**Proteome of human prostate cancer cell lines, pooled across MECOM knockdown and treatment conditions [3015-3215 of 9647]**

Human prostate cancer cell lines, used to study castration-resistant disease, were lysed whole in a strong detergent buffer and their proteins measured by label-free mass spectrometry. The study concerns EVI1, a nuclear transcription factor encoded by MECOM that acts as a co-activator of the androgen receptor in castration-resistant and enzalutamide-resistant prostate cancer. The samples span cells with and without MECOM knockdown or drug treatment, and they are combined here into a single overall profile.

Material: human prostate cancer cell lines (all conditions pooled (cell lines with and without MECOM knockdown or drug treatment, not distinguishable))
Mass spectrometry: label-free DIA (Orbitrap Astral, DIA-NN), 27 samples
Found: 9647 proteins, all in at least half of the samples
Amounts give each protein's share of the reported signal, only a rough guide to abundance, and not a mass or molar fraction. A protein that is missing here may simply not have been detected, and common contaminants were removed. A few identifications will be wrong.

| gene | abundance (ppm) | seen in |
| --- | --- | --- |
| TCEAL4 | 40 | 27/27 |
| PEF1 | 40 | 27/27 |
| ZCCHC8 | 40 | 27/27 |
| NUP188 | 40 | 27/27 |
| WIPF2 | 40 | 27/27 |
| ZNF148 | 40 | 27/27 |
| LYSMD2 | 40 | 27/27 |
| NUB1 | 40 | 27/27 |
| PDE6D | 40 | 27/27 |
| ATL2 | 40 | 27/27 |
| GOLM2 | 40 | 27/27 |
| SMAP1 | 40 | 27/27 |
| UBAC2 | 40 | 27/27 |
| SCPEP1 | 40 | 27/27 |
| MAP2 | 40 | 27/27 |
| STX5 | 40 | 27/27 |
| VMP1 | 40 | 27/27 |
| EDC3 | 40 | 27/27 |
| DNM3 | 40 | 27/27 |
| TMEM123 | 40 | 27/27 |
| RPAIN | 40 | 27/27 |
| EP300 | 40 | 27/27 |
| FAM133B | 40 | 27/27 |
| PDF | 40 | 27/27 |
| MANSC4 | 40 | 27/27 |
| SENP3 | 40 | 27/27 |
| NUDCD3 | 40 | 27/27 |
| PNKP | 40 | 27/27 |
| ATP6AP2 | 40 | 27/27 |
| TXNDC9 | 40 | 27/27 |
| TRMT2A | 40 | 27/27 |
| ZNF280D | 40 | 27/27 |
| SLC44A2 | 40 | 27/27 |
| PPP1R1B | 40 | 18/27 |
| SELENOI | 40 | 27/27 |
| MED14 | 40 | 27/27 |
| RDH14 | 40 | 27/27 |
| SCYL1 | 40 | 27/27 |
| GRHL2 | 40 | 27/27 |
| THUMPD3 | 40 | 27/27 |
| ROMO1 | 40 | 26/27 |
| DDX10 | 40 | 27/27 |
| GSDMD | 40 | 27/27 |
| PELO | 40 | 27/27 |
| RABGEF1 | 39 | 27/27 |
| MGST1 | 39 | 27/27 |
| ELP3 | 39 | 27/27 |
| BRCC3 | 39 | 27/27 |
| TFB1M | 39 | 27/27 |
| PAAF1 | 39 | 27/27 |
| STK25 | 39 | 27/27 |
| APIP | 39 | 27/27 |
| SLC27A3 | 39 | 27/27 |
| RP2 | 39 | 27/27 |
| MVB12A | 39 | 27/27 |
| TOMM20 | 39 | 27/27 |
| NOP53 | 39 | 27/27 |
| ETFDH | 39 | 27/27 |
| PEX14 | 39 | 27/27 |
| AAMP | 39 | 27/27 |
| CLIP1 | 39 | 27/27 |
| TM9SF4 | 39 | 27/27 |
| BAIAP2 | 39 | 27/27 |
| BAZ2A | 39 | 27/27 |
| GEMIN7 | 39 | 27/27 |
| ITPR3 | 39 | 27/27 |
| FAHD2A | 39 | 27/27 |
| ROCK2 | 39 | 27/27 |
| GCAT | 39 | 27/27 |
| DHX38 | 39 | 27/27 |
| CNPY3 | 39 | 27/27 |
| STX3 | 39 | 27/27 |
| PSME4 | 39 | 27/27 |
| DERA | 39 | 27/27 |
| COQ6 | 39 | 27/27 |
| TBCC | 39 | 27/27 |
| LLGL1 | 39 | 27/27 |
| PTPN2 | 39 | 27/27 |
| TOX4 | 39 | 27/27 |
| COQ8A | 39 | 27/27 |
| OTUD7B | 39 | 27/27 |
| POLR1B | 39 | 27/27 |
| GPD1L | 39 | 27/27 |
| RBM47 | 39 | 27/27 |
| OPLAH | 39 | 27/27 |
| DNAJC14 | 39 | 27/27 |
| VAMP3 | 39 | 27/27 |
| ALX4 | 39 | 27/27 |
| LPCAT1 | 39 | 27/27 |
| QKI | 39 | 27/27 |
| PGGT1B | 39 | 27/27 |
| ARHGEF16 | 39 | 27/27 |
| YTHDF1 | 39 | 27/27 |
| COG1 | 38 | 27/27 |
| FUCA2 | 38 | 27/27 |
| SEPTIN5 | 38 | 27/27 |
| CNBP | 38 | 27/27 |
| NMRAL1 | 38 | 27/27 |
| MFN2 | 38 | 27/27 |
| CIAO1 | 38 | 27/27 |
| NEURL4 | 38 | 26/27 |
| DNAJC13 | 38 | 27/27 |
| SPATA20 | 38 | 27/27 |
| MIPEP | 38 | 27/27 |
| CHCHD4 | 38 | 27/27 |
| CDIPT | 38 | 27/27 |
| SLAIN2 | 38 | 27/27 |
| B4GALT1 | 38 | 27/27 |
| MAPKAPK5 | 38 | 27/27 |
| STX4 | 38 | 27/27 |
| NME7 | 38 | 27/27 |
| NAA35 | 38 | 27/27 |
| GLA | 38 | 27/27 |
| FUNDC2 | 38 | 27/27 |
| METTL3 | 38 | 27/27 |
| JMJD6 | 38 | 27/27 |
| RSRC2 | 38 | 27/27 |
| ABHD16A | 38 | 27/27 |
| LCMT1 | 38 | 27/27 |
| SRPK2 | 38 | 27/27 |
| CUL4A | 38 | 27/27 |
| MTPAP | 38 | 27/27 |
| CLU | 38 | 27/27 |
| ISY1 | 38 | 27/27 |
| UHRF1 | 38 | 27/27 |
| EED | 38 | 27/27 |
| METTL13 | 38 | 27/27 |
| DCTN4 | 38 | 27/27 |
| TRPM4 | 38 | 27/27 |
| VPS53 | 38 | 27/27 |
| TAX1BP3 | 38 | 27/27 |
| CD151 | 38 | 27/27 |
| ATXN3 | 38 | 27/27 |
| PIGT | 38 | 27/27 |
| AFG2B | 38 | 27/27 |
| SPTLC2 | 38 | 27/27 |
| CERS6 | 38 | 27/27 |
| PAGE1 | 38 | 19/27 |
| AARS2 | 38 | 27/27 |
| TK1 | 38 | 27/27 |
| ZFPL1 | 38 | 27/27 |
| S100A4 | 38 | 14/27 |
| GRK2 | 37 | 27/27 |
| NELFB | 37 | 27/27 |
| WIZ | 37 | 27/27 |
| MAP1S | 37 | 27/27 |
| VPS51 | 37 | 27/27 |
| FXN | 37 | 27/27 |
| CNOT9 | 37 | 27/27 |
| PARN | 37 | 27/27 |
| EIPR1 | 37 | 27/27 |
| PPIC | 37 | 27/27 |
| MRPS10 | 37 | 27/27 |
| REPS1 | 37 | 27/27 |
| NFKBIB | 37 | 27/27 |
| SLC25A19 | 37 | 27/27 |
| RBX1 | 37 | 27/27 |
| SEPTIN3 | 37 | 27/27 |
| RELCH | 37 | 27/27 |
| SMARCA2 | 37 | 27/27 |
| MSI2 | 37 | 27/27 |
| ALKBH5 | 37 | 27/27 |
| ZNF593 | 37 | 27/27 |
| BCL7C | 37 | 27/27 |
| BTAF1 | 37 | 27/27 |
| AVL9 | 37 | 27/27 |
| CRAT | 37 | 27/27 |
| CASP6 | 37 | 27/27 |
| ATAD1 | 37 | 27/27 |
| EPHX2 | 37 | 27/27 |
| SMAD5 | 37 | 27/27 |
| CMTR1 | 37 | 27/27 |
| HSF1 | 37 | 27/27 |
| CUSTOS | 37 | 27/27 |
| CRLF1 | 37 | 25/27 |
| EPN1 | 37 | 27/27 |
| AGPAT1 | 37 | 27/27 |
| SEPTIN8 | 37 | 27/27 |
| WDR75 | 37 | 27/27 |
| DHX40 | 37 | 27/27 |
| DIAPH2 | 37 | 27/27 |
| ATP2C1 | 37 | 27/27 |
| GOLGA3 | 37 | 27/27 |
| RAB3GAP2 | 37 | 27/27 |
| ANKZF1 | 37 | 27/27 |
| UBR7 | 37 | 27/27 |
| AGPAT5 | 37 | 27/27 |
| PARD6B | 37 | 27/27 |
| ARPIN | 37 | 20/27 |
| NUDT4 | 37 | 27/27 |
| GTF2B | 37 | 27/27 |
| TMEM14C | 36 | 27/27 |
| DPP9 | 36 | 27/27 |
| CLN6 | 36 | 27/27 |
| CDC123 | 36 | 27/27 |
| SPOUT1 | 36 | 27/27 |
| ADAM10 | 36 | 27/27 |
| RAB29 | 36 | 27/27 |
| SYNE1 | 36 | 25/27 |
| PACSIN3 | 36 | 27/27 |
| PAK1 | 36 | 27/27 |